**Hhatl (Protein-cysteine N-palmitoyltransferase HHAT-like protein), Mus musculus**

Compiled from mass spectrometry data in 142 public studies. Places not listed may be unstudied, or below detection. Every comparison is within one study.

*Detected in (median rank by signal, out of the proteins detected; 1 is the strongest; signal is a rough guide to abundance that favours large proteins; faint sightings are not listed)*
triceps brachii muscle: rank 130 of 2000 (1 study)
extensor digitorum longus muscle: rank 220 of 3400 (2 studies, 150 to 300)
gastrocnemius muscle: rank 220 of 3100 (6 studies, 130 to 320)
skeletal muscle: rank 280 of 3300 (15 studies, middle half 220 to 450)
skeletal muscle fibers: rank 210 of 1500 (3 studies, 150 to 320)
tibialis anterior muscle: rank 240 of 1900 (4 studies, 180 to 300)
quadriceps muscle: rank 320 of 3100 (3 studies, 310 to 480)
muscle: rank 410 of 3500 (3 studies, 170 to 800)
soleus muscle: rank 470 of 4200 (7 studies, 140 to 930)
right ventricle: rank 510 of 4800 (4 studies, 290 to 1400)
left ventricle: rank 580 of 4700 (6 studies, 310 to 1600)
heart infarct border zone: rank 490 of 2900 (1 study)
rectus femoris muscle: rank 490 of 2700 (1 study)
flexor digitorum brevis muscle: rank 400 of 1700 (1 study)
cardiomyocytes: rank 400 of 1600 (4 studies, 210 to 920)
heart: rank 670 of 3700 (32 studies, middle half 480 to 940)
heart left ventricle: rank 560 of 2500 (8 studies, middle half 460 to 1300)
aortic root: rank 650 of 2400 (1 study)
left atrium: rank 970 of 5300 (2 studies, 480 to 1500)
right atrium: rank 1000 of 5500 (2 studies, 520 to 1600)
diaphragm: rank 1400 of 6100 (1 study)
dorsal root ganglion: rank 2000 of 7900 (3 studies, 1500 to 2300)
astrocytes: rank 2300 of 6200 (1 study)
circle of Willis: rank 1900 of 4000 (1 study)
cortex: rank 2500 of 6700 (1 study)
brown adipose tissue: rank 2200 of 5200 (2 studies, 1600 to 2800)
small intestine: rank 2600 of 6900 (1 study)
thoracic aorta: rank 2900 of 7900 (1 study)
cerebellum: rank 2800 of 6600 (5 studies, 2000 to 3500)
kidney tubules: rank 3000 of 6600 (1 study)
bone marrow: rank 3300 of 7600 (2 studies)
hypothalamus: rank 3100 of 6300 (2 studies, 2900 to 3400)
prefrontal cortex: rank 3200 of 6200 (1 study)
forepaw: rank 2400 of 3500 (1 study)
kidney: rank 3600 of 6000 (7 studies, 1200 to 5900)
pancreatic islets: rank 4200 of 8400 (3 studies, 3100 to 5400)
brain: rank 4000 of 7400 (11 studies, middle half 2900 to 4100)
thalamus: rank 4400 of 8800 (1 study)
brain endothelial cells: rank 4000 of 7200 (1 study)
hippocampus: rank 4100 of 7300 (3 studies, 2500 to 5100)
large intestine: rank 4300 of 7300 (1 study)
colon: rank 4900 of 8800 (3 studies, 2900 to 5600)
sciatic nerve: rank 4600 of 7200 (3 studies, 2600 to 5000)
cerebral cortex: rank 5100 of 7600 (2 studies, 4300 to 5800)

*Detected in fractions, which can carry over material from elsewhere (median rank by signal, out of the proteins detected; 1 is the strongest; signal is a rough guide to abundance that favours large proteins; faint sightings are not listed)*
skeletal muscle, integral membranes: rank 68 of 1100 (1 study)
skeletal muscle, soluble fraction: rank 180 of 3100 (1 study)
heart, integral membranes: rank 150 of 1100 (1 study)
gastrocnemius muscle, soluble fraction: rank 380 of 4300 (1 study)
skeletal muscle, insoluble fraction: rank 280 of 1800 (1 study)
skeletal muscle, myofibrillar fraction: rank 250 of 1100 (1 study)
heart, mitochondria: rank 370 of 2200 (2 studies, 360 to 380)
heart, membranes: rank 530 of 3800 (2 studies, 300 to 760)
heart left ventricle, soluble fraction: rank 770 of 3800 (1 study)
heart, decellularized extracellular matrix: rank 780 of 2600 (1 study)
brain, membranes: rank 1300 of 4600 (1 study)

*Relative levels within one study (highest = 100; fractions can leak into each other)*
cerebellum 100, cerebral cortex 20
skeletal muscle 100, heart 55, brain 6, bone marrow 4, down to lung 2
cerebellum 100, septum 31, tectum 30, olfactory bulb 22, down to hippocampus 15

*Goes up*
kidney of C57BL/6J mice; 4 weeks vs 1 week of age: 9.1x (n=10)

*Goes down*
gastrocnemius muscle of adult male mice; COX10 knockout vs wild type: 1.7x (n=3)
hearts of 26-day-old Bud23 fl/fl mice; Bud23 knockout (Mck-Cre) vs Cre-negative littermate control: 1.8x (n=3)
heart tissue of mice; heterozygous Chchd10 mutant knock-in vs wild type: 3x (n=4)
heart of young mice; cardiac-specific Cox10 knockout vs wild type: 1.7x (n=5)
hearts of C57BL/6J mice; Ant1 knockout vs wild type: 6.9x (n=3)
heart tissue of mice; Barth syndrome model vs wild type, both given solvent: 13x (n=3)
NP-40 soluble fraction of left ventricles of 14-17 week old mice; Rbm20 P635L knock-in vs wild type: 1.4x (n=6)
NP-40 soluble fraction of left ventricles of 14-17 week old mice; Rbm20 R636Q knock-in vs wild type: 1.4x (n=6)
hypothalamus of male diet-induced obese C57BL/6J mice; GLP-1RA/tesaglitazar conjugate vs vehicle: 1.8x (n=5)
right ventricle of mice; Pkp2 conditional knockout vs control: 1.8x (n=5)

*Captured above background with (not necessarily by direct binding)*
anti-Caveolin3 pull-downs from mouse cardiomyocyte cell culture vs anti-IgG pull-downs from mouse cardiomyocyte cell culture; Caveolin3 pull-down vs IgG control: 3.4x (n=6)

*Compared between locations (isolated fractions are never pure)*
Mus musculus; cerebellum vs frontal cortex: 4.5x higher (n=8)
myosin-heavy-chain-immunolabeled, laser-microdissected skeletal muscle fibers from soleus and tibialis anterior of wild-type mice; type IIb vs type I fibers: 1.8x higher (n=15)